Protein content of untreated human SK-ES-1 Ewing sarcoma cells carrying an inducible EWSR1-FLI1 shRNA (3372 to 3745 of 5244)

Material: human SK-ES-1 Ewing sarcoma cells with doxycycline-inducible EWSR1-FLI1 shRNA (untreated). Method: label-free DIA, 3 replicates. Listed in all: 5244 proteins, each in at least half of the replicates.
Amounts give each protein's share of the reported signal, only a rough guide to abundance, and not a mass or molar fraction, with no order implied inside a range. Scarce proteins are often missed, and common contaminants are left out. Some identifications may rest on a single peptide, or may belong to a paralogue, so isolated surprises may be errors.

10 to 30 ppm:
AACS (Acetoacetyl-CoA synthetase) [Q86V21]; AAMP (Angio-associated migratory cell protein) [Q13685]; ABCA2 (ATP-binding cassette sub-family A member 2) [Q9BZC7]; ABI1 (Abl interactor 1) [Q8IZP0]; ABLIM1 (Actin-binding LIM protein 1) [O14639]; ACADSB (Short/branched chain specific acyl-CoA dehydrogenase, mitochondrial) [P45954]; ACP2 (Lysosomal acid phosphatase) [P11117]; ACSF2 (Medium-chain acyl-CoA ligase ACSF2, mitochondrial) [Q96CM8]; ACSL4 (Long-chain-fatty-acid--CoA ligase 4) [O60488]; ACTN2 (Alpha-actinin-2) [P35609]; ADGRA3 (Adhesion G protein-coupled receptor A3) [Q8IWK6]; ADO (2-aminoethanethiol dioxygenase) [Q96SZ5]; AGAP3 (Arf-GAP with GTPase, ANK repeat and PH domain-containing protein 3) [Q96P47]; AGPAT2 (1-acyl-sn-glycerol-3-phosphate acyltransferase beta) [O15120]; AK6 (Adenylate kinase isoenzyme 6) [Q9Y3D8]; ALDH5A1 (Succinate-semialdehyde dehydrogenase, mitochondrial) [P51649]; ALG1 (Chitobiosyldiphosphodolichol beta-mannosyltransferase) [Q9BT22]; ALG3 (Dol-P-Man:Man(5)GlcNAc(2)-PP-Dol alpha-1,3-mannosyltransferase) [Q92685]; ALKBH5 (RNA demethylase ALKBH5) [Q6P6C2]; AMPD3 (AMP deaminase 3) [Q01432]; ANAPC4 (Anaphase-promoting complex subunit 4) [Q9UJX5]; ANPEP (Aminopeptidase N) [P15144]; ANTXR1 (Anthrax toxin receptor 1) [Q9H6X2]; ARGLU1 (Arginine and glutamate-rich protein 1) [Q9NWB6]; ARHGEF10 (Rho guanine nucleotide exchange factor 10) [O15013].
ARHGEF18 (Rho guanine nucleotide exchange factor 18) [Q6ZSZ5]; ARHGEF7 (Rho guanine nucleotide exchange factor 7) [Q14155]; ARID1B (AT-rich interactive domain-containing protein 1B) [Q8NFD5]; ARL2BP (ADP-ribosylation factor-like protein 2-binding protein) [Q9Y2Y0]; ASCC2 (Activating signal cointegrator 1 complex subunit 2) [Q9H1I8]; ATG5 (Autophagy protein 5) [Q9H1Y0]; ATPAF2 (ATP synthase mitochondrial F1 complex assembly factor 2) [Q8N5M1]; AUP1 (Lipid droplet-regulating VLDL assembly factor AUP1) [Q9Y679]; BACC1 (BPTF-associated chromatin complex component 1) [Q8IXM2]; BAG3 (BAG family molecular chaperone regulator 3) [O95817]; BCL2L13 (Bcl-2-like protein 13) [Q9BXK5]; BGN (Biglycan) [P21810]; BLM (RecQ-like DNA helicase BLM) [P54132]; BPHL (Serine hydrolase BPHL) [Q86WA6]; BRD2 (Bromodomain-containing protein 2) [P25440]; BRD3 (Bromodomain-containing protein 3) [Q15059]; BRD4 (Bromodomain-containing protein 4) [O60885]; CACNA2D1 (Voltage-dependent calcium channel subunit alpha-2/delta-1) [P54289]; CADM4 (Cell adhesion molecule 4) [Q8NFZ8]; CAND2 (Cullin-associated NEDD8-dissociated protein 2) [O75155]; CASC3 (Protein CASC3) [O15234]; CASK (Peripheral plasma membrane protein CASK) [O14936]; CASP7 (Caspase-7) [P55210]; CC2D1B (Coiled-coil and C2 domain-containing protein 1B) [Q5T0F9]; CCDC12 (Coiled-coil domain-containing protein 12) [Q8WUD4].
CCDC28A (Coiled-coil domain-containing protein 28A) [Q8IWP9]; CCDC88C (Protein Daple) [Q9P219]; CCDC90B (Coiled-coil domain-containing protein 90B, mitochondrial) [Q9GZT6]; CCNK (Cyclin-K) [O75909]; CCNT1 (Cyclin-T1) [O60563]; CDC16 (Cell division cycle protein 16 homolog) [Q13042]; CDC34 (Ubiquitin-conjugating enzyme E2 R1) [P49427]; CDK11B (Cyclin-dependent kinase 11B) [P21127]; CDS2 (Phosphatidate cytidylyltransferase 2) [O95674]; CFAP298 (Cilia- and flagella-associated protein 298) [P57076]; CHAF1A (Chromatin assembly factor 1 subunit A) [Q13111]; CHD8 (Chromodomain-helicase-DNA-binding protein 8) [Q9HCK8]; CHMP3 (Charged multivesicular body protein 3) [Q9Y3E7]; CHMP6 (Charged multivesicular body protein 6) [Q96FZ7]; CIAO2B (Cytosolic iron-sulfur assembly component 2B) [Q9Y3D0]; CIP2A (Protein CIP2A) [Q8TCG1]; CMAS (N-acylneuraminate cytidylyltransferase) [Q8NFW8]; CNOT11 (CCR4-NOT transcription complex subunit 11) [Q9UKZ1]; CNOT7 (CCR4-NOT transcription complex subunit 7) [Q9UIV1]; CNPY3 (Protein canopy homolog 3) [Q9BT09]; COL3A1 (Collagen alpha-1(III) chain) [P02461]; COMMD9 (COMM domain-containing protein 9) [Q9P000]; CORO7 (Coronin-7) [P57737]; COX11 (Cytochrome c oxidase assembly protein COX11, mitochondrial) [Q9Y6N1]; COX5A (Cytochrome c oxidase subunit 5A, mitochondrial) [P20674].
CPB2 (Carboxypeptidase B2) [Q96IY4]; CPD (Carboxypeptidase D) [O75976]; CPS1 (Carbamoyl-phosphate synthase [ammonia], mitochondrial) [P31327]; CPVL (Probable serine carboxypeptidase CPVL) [Q9H3G5]; CRIP1 (Cysteine-rich protein 1) [P50238]; CRYZL1 (Quinone oxidoreductase-like protein 1) [O95825]; CSNK1A1 (Casein kinase I isoform alpha) [P48729]; CSRP3 (Cysteine and glycine-rich protein 3) [P50461]; CSTF2 (Cleavage stimulation factor subunit 2) [P33240]; CTSC (Dipeptidyl peptidase 1) [P53634]; CTSL (Procathepsin L) [P07711]; CUSTOS (Protein CUSTOS) [Q96C57]; CWC22 (Pre-mRNA-splicing factor CWC22 homolog) [Q9HCG8]; DAXX (Death domain-associated protein 6) [Q9UER7]; DDAH1 (N(G),N(G)-dimethylarginine dimethylaminohydrolase 1) [O94760]; DDX41 (Probable ATP-dependent RNA helicase DDX41) [Q9UJV9]; DDX55 (ATP-dependent RNA helicase DDX55) [Q8NHQ9]; DENND2A (DENN domain-containing protein 2A) [Q9ULE3]; DHRS1 (Dehydrogenase/reductase SDR family member 1) [Q96LJ7]; DHX38 (Pre-mRNA-splicing factor ATP-dependent RNA helicase PRP16) [Q92620]; DLGAP4 (Disks large-associated protein 4) [Q9Y2H0]; DMAC1 (Distal membrane-arm assembly complex protein 1) [Q96GE9]; DMAP1 (DNA methyltransferase 1-associated protein 1) [Q9NPF5]; DNAJC19 (Mitochondrial import inner membrane translocase subunit TIM14) [Q96DA6]; DNMBP (Dynamin-binding protein) [Q6XZF7].
DPAGT1 (UDP-N-acetylglucosamine--dolichyl-phosphate N-acetylglucosaminephosphotransferase) [Q9H3H5]; DPH5 (Diphthine methyl ester synthase) [Q9H2P9]; DSG2 (Desmoglein-2) [Q14126]; ECD (Protein ecdysoneless homolog) [O95905]; ECSIT (Evolutionarily conserved signaling intermediate in Toll pathway, mitochondrial) [Q9BQ95]; EIF2AK4 (eIF-2-alpha kinase GCN2) [Q9P2K8]; EIF2D (Eukaryotic translation initiation factor 2D) [P41214]; EIF4E2 (Eukaryotic translation initiation factor 4E type 2) [O60573]; ELMO1 (Engulfment and cell motility protein 1) [Q92556]; ELOVL1 (Very long chain fatty acid elongase 1) [Q9BW60]; EMC4 (ER membrane protein complex subunit 4) [Q5J8M3]; EMC7 (Endoplasmic reticulum membrane protein complex subunit 7) [Q9NPA0]; ENY2 (Transcription and mRNA export factor ENY2) [Q9NPA8]; ERCC2 (General transcription and DNA repair factor IIH helicase subunit XPD) [P18074]; ESCO2 (N-acetyltransferase ESCO2) [Q56NI9]; EXD2 (Exonuclease 3'-5' domain-containing protein 2) [Q9NVH0]; EXOC2 (Exocyst complex component 2) [Q96KP1]; EXOC5 (Exocyst complex component 5) [O00471]; FADS1 (Acyl-CoA (8-3)-desaturase) [O60427]; FAH (Fumarylacetoacetase) [P16930]; FAM3C (Protein FAM3C) [Q92520]; FAT1 (Protocadherin Fat 1) [Q14517]; FERMT3 (Fermitin family homolog 3) [Q86UX7]; FHL1 (Four and a half LIM domains protein 1) [Q13642]; FKBP14 (Peptidyl-prolyl cis-trans isomerase FKBP14) [Q9NWM8].
FLOT1 (Flotillin-1) [O75955]; FLRT3 (Leucine-rich repeat transmembrane protein FLRT3) [Q9NZU0]; FLYWCH2 (FLYWCH family member 2) [Q96CP2]; FSAF1 (40S small subunit processome assembly factor 1) [Q8NDD1]; FUCA1 (Tissue alpha-L-fucosidase) [P04066]; GAPDHS (Glyceraldehyde-3-phosphate dehydrogenase, testis-specific) [O14556]; GBP5 (Guanylate-binding protein 5) [Q96PP8]; GGA2 (ADP-ribosylation factor-binding protein GGA2) [Q9UJY4]; GHDC (GH3 domain-containing protein) [Q8N2G8]; GHITM (Growth hormone-inducible transmembrane protein) [Q9H3K2]; GKAP1 (G kinase-anchoring protein 1) [Q5VSY0]; GLDC (Glycine dehydrogenase (decarboxylating), mitochondrial) [P23378]; GMNN (Geminin) [O75496]; GOLPH3 (Golgi phosphoprotein 3) [Q9H4A6]; GPR107 (Protein GPR107) [Q5VW38]; GPT2 (Alanine aminotransferase 2) [Q8TD30]; GSTM4 (Glutathione S-transferase Mu 4) [Q03013]; GSTZ1 (Maleylacetoacetate isomerase) [O43708]; GTF2E1 (General transcription factor IIE subunit 1) [P29083]; GUK1 (Guanylate kinase) [Q16774]; GUSB (Beta-glucuronidase) [P08236]; HDAC7 (Histone deacetylase 7) [Q8WUI4]; HERC2 (E3 ubiquitin-protein ligase HERC2) [O95714]; HIKESHI (Protein Hikeshi) [Q53FT3]; HLTF (Helicase-like transcription factor) [Q14527].
HMGCR (3-hydroxy-3-methylglutaryl-coenzyme A reductase) [P04035]; HNMT (Histamine N-methyltransferase) [P50135]; HPF1 (Histone PARylation factor 1) [Q9NWY4]; HSF1 (Heat shock factor protein 1) [Q00613]; HSP90AA5P (Putative heat shock protein HSP 90-alpha A5) [Q58FG0]; HSPG2 (Basement membrane-specific heparan sulfate proteoglycan core protein) [P98160]; HTRA2 (Serine protease HTRA2, mitochondrial) [O43464]; ICAM3 (Intercellular adhesion molecule 3) [P32942]; ILK (Scaffold protein ILK) [Q13418]; INTS11 (Integrator complex subunit 11) [Q5TA45]; IQGAP3 (Ras GTPase-activating-like protein IQGAP3) [Q86VI3]; IQSEC1 (IQ motif and SEC7 domain-containing protein 1) [Q6DN90]; IRAG1 (Inositol 1,4,5-triphosphate receptor associated 1) [Q9Y6F6]; ISCA1 (Iron-sulfur cluster assembly 1 homolog, mitochondrial) [Q9BUE6]; ISY1 (Pre-mRNA-splicing factor ISY1 homolog) [Q9ULR0]; KATNB1 (Katanin p80 WD40 repeat-containing subunit B1) [Q9BVA0]; KBTBD11 (Kelch repeat and BTB domain-containing protein 11) [O94819]; KIF21A (Kinesin-like protein KIF21A) [Q7Z4S6]; KIFC1 (Kinesin-like protein KIFC1) [Q9BW19]; LAGE3 (EKC/KEOPS complex subunit LAGE3) [Q14657]; LAMTOR2 (Ragulator complex protein LAMTOR2) [Q9Y2Q5]; LCLAT1 (Lysocardiolipin acyltransferase 1) [Q6UWP7]; LMAN2L (VIP36-like protein) [Q9H0V9]; LPCAT3 (Lysophospholipid acyltransferase 5) [Q6P1A2]; LRRC8A (Volume-regulated anion channel subunit LRRC8A) [Q8IWT6].
LSR (Lipolysis-stimulated lipoprotein receptor) [Q86X29]; LZTFL1 (Leucine zipper transcription factor-like protein 1) [Q9NQ48]; MAB21L4 (Protein mab-21-like 4) [Q08AI8]; MACROD1 (ADP-ribose glycohydrolase MACROD1) [Q9BQ69]; MAGED1 (Melanoma-associated antigen D1) [Q9Y5V3]; MAN2B1 (Lysosomal alpha-mannosidase) [O00754]; MAOA (Amine oxidase [flavin-containing] A) [P21397]; MED25 (Mediator of RNA polymerase II transcription subunit 25) [Q71SY5]; MEN1 (Menin) [O00255]; MFAP1 (Microfibrillar-associated protein 1) [P55081]; MICAL1 ([F-actin]-monooxygenase MICAL1) [Q8TDZ2]; MPZL1 (Myelin protein zero-like protein 1) [O95297]; MRM3 (rRNA methyltransferase 3, mitochondrial) [Q9HC36]; MRPL20 (Large ribosomal subunit protein bL20m) [Q9BYC9]; MRPL28 (Large ribosomal subunit protein bL28m) [Q13084]; MRPL30 (Large ribosomal subunit protein uL30m) [Q8TCC3]; MRPL41 (Large ribosomal subunit protein mL41) [Q8IXM3]; MRPL48 (Large ribosomal subunit protein mL48) [Q96GC5]; MRPL58 (Large ribosomal subunit protein mL62) [Q14197]; MSH3 (DNA mismatch repair protein Msh3) [P20585]; MSI2 (RNA-binding protein Musashi homolog 2) [Q96DH6]; MTA3 (Metastasis-associated protein MTA3) [Q9BTC8]; MTERF3 (Transcription termination factor 3, mitochondrial) [Q96E29]; MTMR9 (Myotubularin-related protein 9) [Q96QG7]; MVK (Mevalonate kinase) [Q03426].
MYO1A (Unconventional myosin-Ia) [Q9UBC5]; MYO1G (Unconventional myosin-Ig) [B0I1T2]; NAA35 (N-alpha-acetyltransferase 35, NatC auxiliary subunit) [Q5VZE5]; NACC1 (Nucleus accumbens-associated protein 1) [Q96RE7]; NAXD (ATP-dependent (S)-NAD(P)H-hydrate dehydratase) [Q8IW45]; NDUFA6 (NADH dehydrogenase [ubiquinone] 1 alpha subcomplex subunit 6) [P56556]; NDUFAB1 (Acyl carrier protein, mitochondrial) [O14561]; NDUFB3 (NADH dehydrogenase [ubiquinone] 1 beta subcomplex subunit 3) [O43676]; NDUFS5 (NADH dehydrogenase [ubiquinone] iron-sulfur protein 5) [O43920]; NEO1 (Neogenin) [Q92859]; NEU2 (Sialidase-2) [Q9Y3R4]; NF2 (Merlin) [P35240]; NFS1 (Cysteine desulfurase) [Q9Y697]; NFU1 (NFU1 iron-sulfur cluster scaffold homolog, mitochondrial) [Q9UMS0]; NFYA (Nuclear transcription factor Y subunit alpha) [P23511]; NIT1 (Deaminated glutathione amidase) [Q86X76]; NME3 (Nucleoside diphosphate kinase 3) [Q13232]; NMRAL1 (NmrA-like family domain-containing protein 1) [Q9HBL8]; NOB1 (RNA-binding protein NOB1) [Q9ULX3]; NOL7 (U3 small nucleolar RNA-associated protein NOL7) [Q9UMY1]; NOP9 (Nucleolar protein 9) [Q86U38]; NSUN4 (5-cytosine rRNA methyltransferase NSUN4) [Q96CB9]; NT5C3A (Cytosolic 5'-nucleotidase 3A) [Q9H0P0]; NUDT16L1 (Tudor-interacting repair regulator protein) [Q9BRJ7]; NUDT8 (Mitochondrial coenzyme A diphosphatase NUDT8) [Q8WV74].
NUP210 (Nuclear pore membrane glycoprotein 210) [Q8TEM1]; NUTF2 (Nuclear transport factor 2) [P61970]; ODR4 (Protein odr-4 homolog) [Q5SWX8]; OXA1L (Mitochondrial inner membrane protein OXA1L) [Q15070]; PAK1 (Serine/threonine-protein kinase PAK 1) [Q13153]; PAK1IP1 (p21-activated protein kinase-interacting protein 1) [Q9NWT1]; PALB2 (Partner and localizer of BRCA2) [Q86YC2]; PALS1 (Protein PALS1) [Q8N3R9]; PARG (Poly(ADP-ribose) glycohydrolase) [Q86W56]; PATJ (InaD-like protein) [Q8NI35]; PAWR (PRKC apoptosis WT1 regulator protein) [Q96IZ0]; PCCB (Propionyl-CoA carboxylase beta chain, mitochondrial) [P05166]; PCLAF (PCNA-associated factor) [Q15004]; PDCD2L (Programmed cell death protein 2-like) [Q9BRP1]; PDCL (Phosducin-like protein) [Q13371]; PDXDC1 (Pyridoxal-dependent decarboxylase domain-containing protein 1) [Q6P996]; PEF1 (Peflin) [Q9UBV8]; PELO (Protein pelota homolog) [Q9BRX2]; PHACTR4 (Phosphatase and actin regulator 4) [Q8IZ21]; PHOSPHO1 (Phosphoethanolamine/phosphocholine phosphatase) [Q8TCT1]; PI4K2A (Phosphatidylinositol 4-kinase type 2-alpha) [Q9BTU6]; PIBF1 (Progesterone-induced-blocking factor 1) [Q8WXW3]; PIGS (GPI-anchor transamidase component PIGS) [Q96S52]; POLG2 (DNA polymerase subunit gamma-2) [Q9UHN1]; POU3F2 (POU domain, class 3, transcription factor 2) [P20265].
PPIL3 (Peptidyl-prolyl cis-trans isomerase-like 3) [Q9H2H8]; PPP1R18 (Phostensin) [Q6NYC8]; PRC1 (Protein regulator of cytokinesis 1) [O43663]; PRKACA (cAMP-dependent protein kinase catalytic subunit alpha) [P17612]; PRKACB (cAMP-dependent protein kinase catalytic subunit beta) [P22694]; PRKAR1B (cAMP-dependent protein kinase type I-beta regulatory subunit) [P31321]; PRMT3 (Protein arginine N-methyltransferase 3) [O60678]; PSMF1 (Proteasome inhibitor PI31 subunit) [Q92530]; PSMG3 (Proteasome assembly chaperone 3) [Q9BT73]; PURB (Transcriptional regulator protein Pur-beta) [Q96QR8]; PYGM (Glycogen phosphorylase, muscle form) [P11217]; RAB11FIP1 (Rab11 family-interacting protein 1) [Q6WKZ4]; RAB8A (Ras-related protein Rab-8A) [P61006]; RABAC1 (Prenylated Rab acceptor protein 1) [Q9UI14]; RABEPK (Rab9 effector protein with kelch motifs) [Q7Z6M1]; RABGAP1L (Rab GTPase-activating protein 1-like) [Q5R372]; RAP2C (Ras-related protein Rap-2c) [Q9Y3L5]; RB1 (Retinoblastoma-associated protein) [P06400]; RBPJ (Recombining binding protein suppressor of hairless) [Q06330]; REEP5 (Receptor expression-enhancing protein 5) [Q00765]; REEP6 (Receptor expression-enhancing protein 6) [Q96HR9]; REXO4 (RNA exonuclease 4) [Q9GZR2]; RNASET2 (Ribonuclease T2) [O00584]; RNF114 (E3 ubiquitin-protein ligase RNF114) [Q9Y508]; RNF2 (E3 ubiquitin-protein ligase RING2) [Q99496].
ROMO1 (Reactive oxygen species modulator 1) [P60602]; RPE65 (Retinoid isomerohydrolase) [Q16518]; RPL26L1 (Ribosomal protein uL24-like) [Q9UNX3]; RPRD1A (Regulation of nuclear pre-mRNA domain-containing protein 1A) [Q96P16]; RPS21 (Small ribosomal subunit protein eS21) [P63220]; RPS6KA3 (Ribosomal protein S6 kinase alpha-3) [P51812]; RPS6KB1 (Ribosomal protein S6 kinase beta-1) [P23443]; RUNX3 (Runt-related transcription factor 3) [Q13761]; SBF1 (Myotubularin-related protein 5) [O95248]; SCAMP1 (Secretory carrier-associated membrane protein 1) [O15126]; SDE2 (Splicing regulator SDE2) [Q6IQ49]; SELENOM (Selenoprotein M) [Q8WWX9]; SEPTIN5 (Septin-5) [Q99719]; SETX (Probable helicase senataxin) [Q7Z333]; SHTN1 (Shootin-1) [A0MZ66]; SLC30A1 (Proton-coupled zinc antiporter SLC30A1) [Q9Y6M5]; SLC4A1 (Band 3 anion transport protein) [P02730]; SLC7A5 (Large neutral amino acids transporter small subunit 1) [Q01650]; SLFN5 (Schlafen family member 5) [Q08AF3]; SMARCAD1 (SWI/SNF-related matrix-associated actin-dependent regulator of chromatin subfamily A containing DEAD/H box 1) [Q9H4L7]; SMG1 (Serine/threonine-protein kinase SMG1) [Q96Q15]; SMG9 (Nonsense-mediated mRNA decay factor SMG9) [Q9H0W8]; SMYD3 (Histone-lysine N-methyltransferase SMYD3) [Q9H7B4]; SMYD5 (Protein-lysine N-trimethyltransferase SMYD5) [Q6GMV2]; SPATA16 (Spermatogenesis-associated protein 16) [Q9BXB7].
SPTLC2 (Serine palmitoyltransferase 2) [O15270]; SQLE (Squalene monooxygenase) [Q14534]; SQSTM1 (Sequestosome-1) [Q13501]; SRC (Proto-oncogene tyrosine-protein kinase Src) [P12931]; SREK1 (Splicing regulatory glutamine/lysine-rich protein 1) [Q8WXA9]; STIM1 (Stromal interaction molecule 1) [Q13586]; STK24 (Serine/threonine-protein kinase 24) [Q9Y6E0]; SUFU (Suppressor of fused homolog) [Q9UMX1]; SUZ12 (Polycomb protein SUZ12) [Q15022]; SZT2 (KICSTOR complex protein SZT2) [Q5T011]; TAF6L (TAF6-like RNA polymerase II p300/CBP-associated factor-associated factor 65 kDa subunit 6L) [Q9Y6J9]; TBC1D24 (TBC1 domain family member 24) [Q9ULP9]; TBC1D8B (TBC1 domain family member 8B) [Q0IIM8]; TCF20 (Transcription factor 20) [Q9UGU0]; THEM6 (Protein THEM6) [Q8WUY1]; THUMPD3 (tRNA (guanine(6)-N(2))-methyltransferase THUMP3) [Q9BV44]; TMED7 (Transmembrane emp24 domain-containing protein 7) [Q9Y3B3]; TMEM11 (Transmembrane protein 11, mitochondrial) [P17152]; TMEM128 (Transmembrane protein 128) [Q5BJH2]; TMEM167A (Protein kish-A) [Q8TBQ9]; TMEM192 (Transmembrane protein 192) [Q8IY95]; TMLHE (Trimethyllysine dioxygenase, mitochondrial) [Q9NVH6]; TOM1L1 (TOM1-like protein 1) [O75674]; TOR1A (Torsin-1A) [O14656]; TPRG1L (Tumor protein p63-regulated gene 1-like protein) [Q5T0D9].
TPX2 (Targeting protein for Xklp2) [Q9ULW0]; TRABD (TraB domain-containing protein) [Q9H4I3]; TRAF2 (TNF receptor-associated factor 2) [Q12933]; TRAPPC4 (Trafficking protein particle complex subunit 4) [Q9Y296]; TRIM16 (Tripartite motif-containing protein 16) [O95361]; TRIM24 (Transcription intermediary factor 1-alpha) [O15164]; TRIM5 (Tripartite motif-containing protein 5) [Q9C035]; TST (Thiosulfate sulfurtransferase) [Q16762]; TTC4 (Tetratricopeptide repeat protein 4) [O95801]; TTI1 (TELO2-interacting protein 1 homolog) [O43156]; TUSC3 (Dolichyl-diphosphooligosaccharide--protein glycosyltransferase subunit TUSC3) [Q13454]; TXLNG (Gamma-taxilin) [Q9NUQ3]; TXNDC9 (Thioredoxin domain-containing protein 9) [O14530]; UAP1L1 (UDP-N-acetylhexosamine pyrophosphorylase-like protein 1) [Q3KQV9]; UBAP2 (Ubiquitin-associated protein 2) [Q5T6F2]; UBE2C (Ubiquitin-conjugating enzyme E2 C) [O00762]; UBE2G1 (Ubiquitin-conjugating enzyme E2 G1) [P62253]; UBE2H (Ubiquitin-conjugating enzyme E2 H) [P62256]; UBQLN2 (Ubiquilin-2) [Q9UHD9]; UCHL3 (Ubiquitin carboxyl-terminal hydrolase isozyme L3) [P15374]; UHRF2 (E3 ubiquitin-protein ligase UHRF2) [Q96PU4]; UNC119B (Protein unc-119 homolog B) [A6NIH7]; URB2 (Unhealthy ribosome biogenesis protein 2 homolog) [Q14146]; URM1 (Ubiquitin-related modifier 1) [Q9BTM9]; USP16 (Ubiquitin carboxyl-terminal hydrolase 16) [Q9Y5T5].
VASN (Vasorin) [Q6EMK4]; VHL (von Hippel-Lindau disease tumor suppressor) [P40337]; VKORC1 (Vitamin K epoxide reductase complex subunit 1) [Q9BQB6]; VKORC1L1 (Vitamin K epoxide reductase complex subunit 1-like protein 1) [Q8N0U8]; VPS25 (Vacuolar protein-sorting-associated protein 25) [Q9BRG1]; VPS33A (Vacuolar protein sorting-associated protein 33A) [Q96AX1]; VPS33B (Vacuolar protein sorting-associated protein 33B) [Q9H267]; VPS35L (VPS35 endosomal protein-sorting factor-like) [Q7Z3J2]; VPS51 (Vacuolar protein sorting-associated protein 51 homolog) [Q9UID3]; VPS52 (Vacuolar protein sorting-associated protein 52 homolog) [Q8N1B4]; WBP2 (WW domain-binding protein 2) [Q969T9]; WDFY4 (WD repeat- and FYVE domain-containing protein 4) [Q6ZS81]; WDR37 (WD repeat-containing protein 37) [Q9Y2I8]; WDR46 (WD repeat-containing protein 46) [O15213]; WNK1 (Serine/threonine-protein kinase WNK1) [Q9H4A3]; XPO6 (Exportin-6) [Q96QU8]; YIF1B (Protein YIF1B) [Q5BJH7]; ZC3HAV1L (Zinc finger CCCH-type antiviral protein 1-like) [Q96H79]; ZEB2 (Zinc finger E-box-binding homeobox 2) [O60315]; ZMYM3 (Zinc finger MYM-type protein 3) [Q14202]; ZMYND11 (Zinc finger MYND domain-containing protein 11) [Q15326]; ZNF593 (Zinc finger protein 593) [O00488]; ZNFX1 (NFX1-type zinc finger-containing protein 1) [Q9P2E3]; ZNHIT2 (Zinc finger HIT domain-containing protein 2) [Q9UHR6].